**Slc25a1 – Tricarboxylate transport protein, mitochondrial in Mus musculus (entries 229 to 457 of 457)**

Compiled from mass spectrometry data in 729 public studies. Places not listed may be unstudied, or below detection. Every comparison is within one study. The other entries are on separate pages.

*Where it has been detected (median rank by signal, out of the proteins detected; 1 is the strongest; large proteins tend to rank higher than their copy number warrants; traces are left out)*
• immortalized macrophages	#1600 of 3400 (2 studies, 1200 to 2000)
• lung tumor	#1900 of 5000 (2 studies, 1200 to 2600)
• T-cell blasts	#1800 of 4100 (1 study)
• T cells	#2200 of 6100 (3 studies, 2100 to 2500)
• B16-F10 cells	#2500 of 7400 (1 study)
• AML12 cells	#1800 of 4100 (3 studies, 1200 to 1900)
• 3T3-L1 adipocytes	#1600 of 3000 (1 study)
• MutuDC cells	#2300 of 6400 (1 study)
• embryonic stem cells	#2000 of 5000 (25 studies, middle half 1300 to 2600)
• CGR8 cells	#2300 of 6000 (1 study)
• cytotoxic T cells	#2400 of 6600 (5 studies, 1500 to 3200)
• osteoclasts	#1800 of 3400 (1 study)
• cecal submucosal edema	#1400 of 2100 (1 study)
• forepaw	#1800 of 3500 (1 study)
• CD8+ T cells	#2500 of 6600 (13 studies, middle half 2100 to 2900)
• spinal cord neural stem cells	#2300 of 5400 (1 study)
• neural stem cells	#2000 of 4000 (3 studies, 1400 to 2000)
• retinal progenitor cells	#2200 of 4700 (1 study)
• activated CD4+ T cells	#2200 of 4800 (1 study)
• MH22a cells	#2500 of 6300 (1 study)
• iKras PDAC cells	#2300 of 5100 (1 study)
• mini-oocytes	#2500 of 6000 (1 study)
• MPC3 cells	#1600 of 2500 (1 study)
• glomerular endothelial cells	#2100 of 4000 (1 study)
• primary myoblasts	#2300 of 5000 (2 studies, 950 to 3700)
• bone marrow monocytes	#2100 of 4100 (1 study)
• mIMCD-3 cells	#2400 of 5100 (2 studies, 2000 to 2700)
• CLU177 cells	#2100 of 4100 (1 study)
• induced regulatory T cells	#2100 of 3800 (1 study)
• heart left ventricle	#2500 of 5100 (2 studies, 2100 to 2800)
• heart	#2400 of 4700 (13 studies, middle half 2000 to 2900)
• calvaria	#2400 of 4600 (1 study)
• hippocampal CA pyramidal cell layer	#2200 of 3800 (1 study)
• cardiac outflow tract	#2800 of 6200 (1 study)
• LLC cells	#2700 of 5500 (1 study)
• diaphragm	#2800 of 6100 (1 study)
• naive CD8+ T cells	#2500 of 4700 (2 studies, 2500 to 2600)
• round spermatids	#2900 of 6100 (2 studies, 2800 to 3000)
• quadriceps muscle	#2500 of 4700 (2 studies, 2400 to 2600)
• dentate gyrus	#2500 of 4700 (1 study)
• right ventricle	#2600 of 4900 (2 studies, 2400 to 2800)
• skeletal muscle	#2400 of 4200 (6 studies, 650 to 4100)
• pelvis	#3000 of 6100 (1 study)
• NCU10K cells	#2400 of 3600 (1 study)
• head	#3000 of 5800 (1 study)
• soleus muscle	#2900 of 5000 (3 studies, 2600 to 3200)
• pancreatic epithelial cells	#3000 of 5400 (1 study)
• cardiomyocytes	#3100 of 5800 (2 studies, 2300 to 4000)
• dentate gyrus granule cell layer	#2600 of 3700 (1 study)
• liver endothelial cells	#2700 of 4100 (1 study)
• neocortex	#3100 of 5100 (1 study)
• fetal liver HSPCs	#2600 of 3800 (1 study)
• bone marrow neutrophils	#2800 of 4100 (2 studies, 2600 to 2900)
• neural retina	#3500 of 6200 (2 studies, 2700 to 4400)
• kidney medullary cells	#2900 of 4200 (1 study)
• left ventricle	#3300 of 5100 (2 studies, 2700 to 3800)
• hippocampal graft (Homo sapiens with Mus musculus)	#4400 of 7600 (1 study)
• forearm bone	#4000 of 6400 (1 study)
• femur	#4300 of 6200 (1 study)
• mast cells	#4500 of 6600 (1 study)
• ML-1 cells	#4600 of 7000 (1 study)

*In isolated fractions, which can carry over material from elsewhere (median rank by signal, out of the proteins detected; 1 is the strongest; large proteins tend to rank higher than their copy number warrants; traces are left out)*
• brown adipocytes, mitochondria	#160 of 3200 (1 study)
• brown adipose tissue, mitochondria	#130 of 1100 (7 studies, 66 to 150)
• cortical neuron soma, soma	#320 of 5800 (1 study)
• brain microvessels, microvascular fragments	#430 of 9100 (1 study)
• hippocampus, autophagic vesicles	#210 of 1800 (1 study)
• small intestinal epithelial cells, membranes	#390 of 6400 (1 study)
• spleen, integral membranes	#250 of 2200 (1 study)
• liver, membranes	#330 of 3500 (1 study)
• liver, cytoplasm	#460 of 6600 (1 study)
• liver, mitochondria	#270 of 2000 (7 studies, 160 to 570)
• kidney, integral membranes	#260 of 1700 (1 study)
• urinary bladder, integral membranes	#260 of 1800 (1 study)
• C2C12 cells, nucleus	#480 of 5800 (1 study)
• adipocytes, extracellular vesicles	#270 of 1800 (1 study)
• mesothelial cells, membranes	#500 of 6000 (1 study)
• intestinal organoids, mitochondria	#340 of 2700 (1 study)
• primary hepatocytes, insoluble fraction	#330 of 2200 (1 study)
• lung, integral membranes	#330 of 2200 (1 study)
• brain, synaptic vesicles	#400 of 3100 (1 study)
• cortical neuron neurites, neurites	#490 of 4500 (1 study)
• kidney, mitochondria	#300 of 1600 (1 study)
• striatum, synaptosomes	#670 of 7800 (1 study)
• kidney tubular epithelial cells, mitochondria	#280 of 1400 (1 study)
• GT1-7 cells, light organelle pellet	#460 of 3500 (1 study)
• bone marrow, membranes	#760 of 8500 (1 study)
• intestine, integral membranes	#370 of 1900 (1 study)
• gonadal white adipocytes, culture medium	#700 of 6900 (1 study)
• pancreas, extracellular matrix-enriched fraction	#310 of 1200 (1 study)
• skeletal muscle, integral membranes	#310 of 1100 (1 study)
• sciatic nerve, myelin	#300 of 1000 (1 study)
• B16-F10 cells, protein aggregates	#350 of 1400 (1 study)
• prefrontal cortex, synaptic membranes	#530 of 3100 (1 study)
• striatum, synaptic membranes	#520 of 2700 (2 studies, 460 to 580)
• GT1-7 cells, mitochondria	#610 of 3400 (1 study)
• hippocampus, synaptic membranes	#570 of 2900 (1 study)
• brain, mitochondria	#540 of 2500 (2 studies, 480 to 610)
• inferior colliculus, synaptosome-enriched P2 fraction	#800 of 4700 (1 study)
• embryonic stem cells, nucleus	#970 of 6700 (1 study)
• cerebral cortex, synaptosomes	#970 of 6400 (2 studies, 780 to 1200)
• neocortex, polysomes	#550 of 2000 (1 study)
• brain and spinal cord, myelin	#820 of 4400 (1 study)
• synaptosomes	#700 of 3000 (1 study)
• hippocampus, synaptosomes	#890 of 4900 (4 studies, 730 to 1500)
• liver, nuclear extract	#1100 of 6500 (1 study)
• hippocampus, P2 membrane fraction	#760 of 2900 (1 study)
• tail tendon, soluble fraction	#720 of 2600 (1 study)
• frontal cortex, synaptosomes	#810 of 3000 (1 study)
• embryonic stem cells, mitotic chromosomes	#920 of 3100 (1 study)
• retina, membranes	#1100 of 4200 (1 study)
• stem cells, chromatin	#1100 of 4300 (1 study)
• brain, membranes	#1000 of 3700 (2 studies, 950 to 1100)
• spinal cord, insoluble fraction	#1100 of 3800 (1 study)
• heart, membranes	#1400 of 4900 (1 study)
• kidney, nuclear extract	#2000 of 7200 (1 study)
• cerebral cortex, synaptoneurosomes	#2300 of 8600 (1 study)

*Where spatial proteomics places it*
• mitochondrion	cortical neurons, kidney, liver, RAW264.7 cells

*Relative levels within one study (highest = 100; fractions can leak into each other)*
• brown adipose tissue mitochondria 100, liver mitochondria 43, kidney mitochondria 14, heart mitochondria 1
• right atrium 100, left atrium 82, right ventricle 44, left ventricle 21
• mesangial cells 100, podocytes 55, glomerular endothelial cells 29
• liver 100, spleen 71, kidney 69, telencephalon 59, down to heart 35
• liver 100, kidney 47, brain 25
• kidney 100, lung 22, spleen 5, thymus 2
• liver 100, kidney 59, brain 30
• subcutaneous white adipose tissue 100, gonadal adipose tissue 96, liver 41, stomach 24, down to heart 3
• sciatic nerve 100, dorsal root ganglion 96, dorsal spinal cord 82, paw skin 27
• fractions of neural stem cells: whole 100, nucleus 91, cytosol 47
• fractions of 4T1 cells: blebbisomes 100, 2800 g pellet 96, motile vesicles 78, large extracellular vesicles 21, down to small extracellular vesicles 1

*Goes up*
• obese vs lean mice, SEC-isolated AdEVs [adipocyte-derived extracellular vesicles from epididymal white adipose tissue of male C57BL/6J mice, isolated by size-exclusion chromatography]: 2.3x (n=4)
• LPS + IL-4 stimulation vs naive [primary B cells from mouse lymph nodes, activated in culture]: 1.7x (n=3)
• anti-CD40 + IL-4 (40 h) vs naive [B cells purified from lymph nodes of adult C57BL/6 mice]: 1.9x (n=3)
• anti-IgM + anti-CD40 + IL-4 (40 h) vs naive [B cells purified from lymph nodes of adult C57BL/6 mice]: 1.7x (n=3)
• anti-IgM + IL-4 (40 h) vs naive [B cells purified from lymph nodes of adult C57BL/6 mice]: 1.6x (n=3)
• voluntary wheel running vs sedentary, female mice at ZT4 [biceps femoris muscle of young mice]: 1.7x (n=3)
• Compound 27 Elovl1 inhibitor (7 days) vs vehicle [membrane fraction of bone marrow cells from INR leukemic mice co-cultured with bone marrow endothelial cells]: 1.6x (n=3)
• leukemia with heterozygous mutant IL7R vs control pro/pre-B cells [sorted CD45-intermediate B220-intermediate IgM-negative pro- and pre-B cell precursors from bone marrow of mice]: 2x (n=3)
• Zbed6 knockout vs wild type [C2C12 mouse myoblast cells]: 1.9x
• 24 h starvation vs untreated [cultured Kras-driven mouse cancer cells (PMXS vector control line)]: 1.3x (n=3)
• CYLD-deficient vs wild-type, day 3 of reprogramming [mouse embryonic fibroblasts and early iPSC colonies during reprogramming with Yamanaka factors]: 2.8x (n=3)
• CYLD-deficient vs wild-type, day 4 of reprogramming [mouse embryonic fibroblasts and early iPSC colonies during reprogramming with Yamanaka factors]: 1.8x (n=3)
• COX10 knockout vs wild type [gastrocnemius muscle of adult male mice]: quantified only in COX10 knockout (n=3)
• Mterf4 knockout vs control [Percoll-purified mitochondria from hearts of mice]: 1.7x (n=4)
• transfected Kdo2-lipid A (1 ng/mL, 24 h) vs untreated [immortalized bone-marrow-derived macrophages from mice]: 3x (n=3)
• 4 weeks vs 1 week of age [kidney of C57BL/6J mice]: 2.2x (n=10)
• NPLC0393 vs no NPLC0393, both with CCl4 [liver of male C57BL/6 mice]: 1.9x (n=3)
• IMT vs vehicle, both on a chow diet [ultrapure mitochondria isolated from liver of adult male C57BL/6N mice on a chow diet]: 1.7x (n=3)
• IMT vs vehicle, both on a high-fat diet [ultrapure mitochondria isolated from liver of adult male C57BL/6N mice on a high-fat diet]: 1.6x (n=3)
• 4 weeks vs 1 week of age [liver of C57BL/6J mice]: 2.6x (n=10)
• IgE and IL-33 vs untreated [cultured primary mouse mast cells]: 1.6x (n=4)
• IL-4 and IL-33 vs untreated [cultured primary mouse mast cells]: 1.7x (n=4)
• IgE, IL-4 and IL-33 vs untreated [cultured primary mouse mast cells]: 2.5x (n=4)
• tirapazamine-resistant subline (kept in 5 µM tirapazamine) vs parental line [mouse MH22a hepatoma cells]: 1.4x (n=3)
• 24 h 2D culture of primary hepatocytes vs whole liver [primary hepatocytes isolated from liver of adult male C57BL/6NTac mice and 2D-cultured vs liver of adult male C57BL/6NTac mice]: 3.6x (n=8)
• cold (5 °C) vs thermoneutral (30 °C), 3 weeks [subcutaneous white adipose tissue of male C57BL/6J mice]: 3.8x (n=5)
• NHWD870 (4 mg/kg, 3 weeks) vs untreated [testis of six-week-old male C57 mice]: 1.6x (n=3)
• 5% protein vs 20% protein diet, both high-carbohydrate, wild type [white adipose tissue of mice]: 3.6x (n=4)

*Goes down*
• Lactobacillus reuteri lysate vs untreated, day 8 of differentiation [3T3-L1 adipocytes differentiated in culture]: 2.2x (n=4)
• Eif4a1 knockout vs wild type [splenic B cells from Cd23-cre mice activated for 24 h on CD40L-expressing feeder cells with IL-4]: 1.5x (n=3)
• Myc knockout vs control [splenic follicular B cells from mice, sorted and activated in culture with anti-IgM and IL-4 for 24 h]: 1.9x (n=3)
• blastocyst vs full-grown oocyte [blastocysts from C57BL/6J female x PWK/PhJ male mice, cultured in vitro from 8-cell embryos vs full-grown oocytes of C57BL/6J female mice]: 2.6x (n=2)
• germline Ucp1 knockout vs wild type [brown adipose tissue of adult mice]: 1.5x (n=8)
• 12 weeks high-fat diet vs chow diet, in wild type [brown adipose tissue of mice]: 1.9x (n=4)
• Usp30 knockout vs wild type, IL-2 maintained [in vitro activated cytotoxic T lymphocytes from mouse, maintained in IL-2]: 5x (n=4)
• Usp30 knockout vs wild type, both restimulated with anti-CD3 for 4.5 h [in vitro activated cytotoxic T lymphocytes from mouse, maintained in IL-2]: 4.8x (n=4)
• Usp30 knockout vs wild type, both restimulated with anti-CD3 for 4.5 h plus cycloheximide [in vitro activated cytotoxic T lymphocytes from mouse, maintained in IL-2]: 5.5x (n=4)
• 48 h of epiblast-like cell induction vs untreated [mouse embryonic stem cells (E14TG2a) differentiated towards epiblast-like cells]: 1.5x (n=4)
• serum/LIF steady state vs 2iL ground state [mouse E14Tg2a embryonic stem cells]: 2.4x (n=3)
• epiblast-like stem cells (72 h) vs 2iL ground state [mouse E14Tg2a embryonic stem cells]: 1.6x (n=3)
• 2iL to serum/LIF for 3 days vs 2iL [mouse E14Tg2a embryonic stem cells]: 1.7x (n=3)
• 2iL to serum/LIF for 7 days vs 2iL [mouse E14Tg2a embryonic stem cells]: 1.6x (n=3)
• epiblast-like cells (48 h differentiation) vs naive embryonic stem cells, both wild type [epiblast-like cells differentiated for 48 h from mouse J1 embryonic stem cells vs naive mouse J1 embryonic stem cells cultured in 2i/LIF]: 1.8x (n=3)
• 8 weeks high-fat diet vs 8 weeks regular chow [epididymal visceral white adipose tissue of mice]: 2.4x (n=5)
• 4 weeks high-fat diet then 4 weeks chow vs 8 weeks regular chow [epididymal visceral white adipose tissue of mice]: 3.5x (n=5)
• Elp3 knockout vs control, both DMSO [mouse EPP2 pancreatic cancer cells with doxycycline-induced Cas9]: 1.6x (n=5)
• 120 h vs 0 h [mouse embryonic stem cell-derived gastruloids]: 1.6x (n=3)
• medium from Atg7 knockout adipocytes vs medium from wild type adipocytes, both on high-fat diet [medium conditioned for 24 h by gonadal white adipose tissue adipocytes from high-fat-diet-fed mice]: 2.9x (n=4)
• LPS (24 h) vs untreated, in MARCKS knockout cells [immortalized mouse macrophages with CRISPR MARCKS knockout]: 1.6x (n=3)
• unilateral ureteral obstruction vs sham operation [kidney of adult mice]: 2.2x (n=5)
• CCl4 vs olive oil control [liver of male C57BL/6 mice]: 1.6x (n=3)
• MYC-driven hepatocellular carcinoma (MYC on) vs normal liver (MYC off) [liver of LAP-tTA/tetO-MYC mice]: 3.9x (n=9)
• advanced NASH (fibrotic) vs normal [liver of mice]: 1.6x (n=8)
• hepatocyte-specific Atg7 knockout vs control [cytoplasmic fraction of livers from 3-month-old C57BL/6 mice]: 1.6x
• 4F mini-oocytes (day 21) vs in vivo fully grown oocytes [oocyte-like cells (mini-oocytes) induced in culture from mouse embryonic stem cells vs fully grown oocytes collected from ovaries of mice]: 2.2x (n=3)
• valinomycin vs vehicle [mouse NIH-3T3 fibroblasts]: quantified only in DMSO control (n=3)
• imiquimod with vehicle gel vs vehicle gel only [back skin of adult mice]: 1.6x (n=6)
• early diplotene vs late pachytene spermatocytes [sorted male germ cells from mouse testis]: 1.6x (n=3)

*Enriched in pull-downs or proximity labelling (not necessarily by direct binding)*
• astrocyte TurboID endfoot pull-down vs tdTomato control pull-down, both LPS-injected [streptavidin pull-downs of biotinylated proteins from isolated cortical blood vessels of adult mice with astrocyte-specific AAV expression]: quantified only in TurboID LPS (n=3)
• anti-beta-catenin pull-down vs IgG control pull-down, in Ikzf1/Ikzf3 knockout cells [BCR-ABL1 transformed mouse pre-B leukemia cells with Ikzf1 and Ikzf3 dual CRISPR knockout, anti-beta-catenin pull-downs vs BCR-ABL1 transformed mouse pre-B leukemia cells with Ikzf1 and Ikzf3 dual CRISPR knockout, anti-IgG control pull-downs]: quantified only in KO beta-catenin IP (n=3)
• Twinkle-K320E-APEX2 vs empty vector [APEX2 proximity-labelling streptavidin pull-downs from mouse C2C12 myoblasts]: quantified only in K320E-APEX2 (n=3)
• AMPK-alpha pull-down vs normal IgG pull-down, after sham injury [immunoprecipitates from lysed sciatic dorsal root ganglia of adult mice]: 4.4x (n=2)
• HDAC1-FLAG pull-down vs control pull-down [anti-FLAG pull-downs from mouse embryonic fibroblasts]: quantified only in HDAC1-FLAG (n=4)
• FLAG-Eif4a2 isoform 1 pull-down vs empty FLAG vector [anti-FLAG pull-downs from Eif4a2-knockout mouse embryonic stem cells]: 4.4x (n=3)
• FLAG-Eif4a2 PTC pull-down vs empty FLAG vector [anti-FLAG pull-downs from Eif4a2-knockout mouse embryonic stem cells]: 2.3x (n=3)
• PSD95-FLAG pull-down vs no-FLAG control [anti-FLAG pull-downs from hippocampus of P150 mice]: quantified only in P150 hippocampus WT (n=3)
• photocatalyst CAT-S labeling vs no-catalyst control [streptavidin pull-downs of mitochondrial proximity-labeled proteins from dissociated kidney cells of healthy C57BL/6 mice]: 2.6x (n=3)
• RACK2 pull-down vs beads without RACK2 [pull-downs with avidin beads from mouse liver lysate]: 3.1x (n=2)
• CLOCK pull-down vs IgG control, ZT7 [chromatin immunoprecipitates from formaldehyde-crosslinked lung of C57BL/6N mice]: quantified only in CLOCK ZT7 (n=3)
• B2 SINE 5' fragment RNA pull-down vs biotin-only pull-down [sciatic nerve axoplasm of mice, pulled down with biotinylated RNA]: 3.2x (n=3)
• B2 SINE 3' fragment RNA pull-down vs biotin-only pull-down [sciatic nerve axoplasm of mice, pulled down with biotinylated RNA]: 2.7x (n=3)

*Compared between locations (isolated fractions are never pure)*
• MoVes vs small EVs [extracellular vesicles from mouse 4T1 breast cancer cells]: 110x higher (n=3)
• MoVes vs large EVs [extracellular vesicles from mouse 4T1 breast cancer cells]: 3.3x higher (n=3)
• isolated brain endothelial cells vs full brain tissue [Mus musculus]: 1.8x higher (n=4)
• cerebellum vs hippocampus, males [Mus musculus synaptic membranes]: 2.1x lower (n=4)
• GFP-positive interneurons vs GFP-negative cells, both from sham mice [Mus musculus]: 1.7x lower (n=6)
• heart vs brown adipose tissue [Mus musculus mitochondria]: 180x lower (n=5)
• hippocampus vs cerebral cortex [Mus musculus]: 2x higher (n=16)
• kidney vs liver [Mus musculus mitochondria]: 2.9x lower (n=5)
• kidney vs brain [Mus musculus]: 1.9x higher (n=2)
• kidney vs liver, ZT4 [Mus musculus nuclear extract]: 2x lower (n=3)
• kidney vs liver, ZT7 [Mus musculus nuclear extract]: 4.9x lower (n=3)
• left atrium vs left ventricle [heart tissue of mice]: 3.9x higher (n=3)
• liver vs heart [Mus musculus mitochondria]: 85x higher (n=5)
• liver vs brain [Mus musculus]: 4x higher (n=2)
• liver vs brain [Mus musculus]: 3.4x higher (n=2)
• lung vs kidney [Mus musculus]: 5.1x lower (n=3)
• lung vs liver, ZT7 [Mus musculus nuclear extract]: 7.5x lower (n=3)
• mesangial cells vs endothelial cells [Mus musculus]: 2.6x higher (n=5)
• nucleus vs cytosol [mouse neural stem cells]: 1.9x higher (n=4)
• sorted mast cells vs total peritoneal exudate cells [Mus musculus]: 1.8x higher (n=6)
• pDC vs cDC1 [Mus musculus]: 2.3x higher (n=4)
• pDC vs cDC2 [Mus musculus]: 1.7x higher (n=4)
• exosomes vs parental cell lysate [Mus musculus T-cell blasts]: 3.9x lower (n=3)
• tendon vs central muscle [soleus muscle of mice, dissected into parts]: 9.7x higher (n=4)
• tendon vs muscle-tendon junction [soleus muscle of mice, dissected into parts]: 5.6x higher (n=4)
• thymus vs spleen [Mus musculus]: 2.6x lower (n=3)

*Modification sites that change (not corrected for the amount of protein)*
• S157 phosphorylation (Q8JZU2): chronic insulin vs untreated, both insulin-stimulated [mouse 3T3-L1 adipocytes differentiated in culture]: 2.3x lower (n=4)
• S157 phosphorylation (Q8JZU2): TNF vs untreated, both insulin-stimulated [mouse 3T3-L1 adipocytes differentiated in culture]: 1.6x lower (n=4)
• S157 phosphorylation (Q8JZU2): long-acting glucagon analogue vs vehicle, chow diet [liver of mice]: 1.9x lower (n=4)